KICS2, KICSTOR subunit 2 in Homo sapiens

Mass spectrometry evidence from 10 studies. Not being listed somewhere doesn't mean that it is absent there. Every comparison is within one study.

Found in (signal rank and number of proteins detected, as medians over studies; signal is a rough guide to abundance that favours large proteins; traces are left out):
- decidua	no. 840 of 1900 (1 study)
- HCT116 cells	no. 6000 of 11000 (1 study)
- lymphoma cell lines	no. 5900 of 9100 (1 study)
- D283 Med cells	no. 6500 of 9600 (1 study)

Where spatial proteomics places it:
- ribosome (UniProt gives lysosome)	SGBS adipocytes
- cytosol (UniProt gives lysosome)	SGBS preadipocytes

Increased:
- H9 human embryonic stem cells differentiating into induced neurons by NGN2 induction | day 2 vs day 0 of neuronal differentiation | 1.8× (n=2)
- H9 human embryonic stem cells differentiating into induced neurons by NGN2 induction | day 4 vs day 0 of neuronal differentiation | 2.3× (n=2)
- H9 human embryonic stem cells differentiating into induced neurons by NGN2 induction | day 6 vs day 0 of neuronal differentiation | 2.5× (n=2)
- H9 human embryonic stem cells differentiating into induced neurons by NGN2 induction | day 8 vs day 0 of neuronal differentiation | 1.6× (n=2)
- H9 human embryonic stem cells differentiating into induced neurons by NGN2 induction | day 12 vs day 0 of neuronal differentiation | 2× (n=2)
- tissue-engineered human veins | reconditioning with whole blood vs decellularized | 1.4× (n=15)

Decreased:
- primary B cells isolated from human peripheral blood and cultured | EBV infection (2 days) vs uninfected | 1.4× (n=3)
- primary B cells isolated from human peripheral blood and cultured | EBV infection (4 days) vs uninfected | 2.3× (n=3)
- primary B cells isolated from human peripheral blood and cultured | EBV infection (7 days) vs uninfected | 2.4× (n=3)
- primary B cells isolated from human peripheral blood and cultured | EBV infection (14 days) vs uninfected | 2.1× (n=3)
- primary B cells isolated from human peripheral blood and cultured | EBV infection (28 days) vs uninfected | 2.1× (n=3)
- human TOV-112D ovarian cancer cells treated with transfection reagent | tRNALeu(TAA) transfection vs no tRNA, both with 100 nM camptothecin | 1.5× (n=3)

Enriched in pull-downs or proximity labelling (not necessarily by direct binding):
- anti-Strep pull-downs from human HEK293 Flp-In T-REx cells inducibly expressing SH-tagged bait | SH-SZT2 pull-down (starved) vs SH-GFP pull-down | 23× (n=6)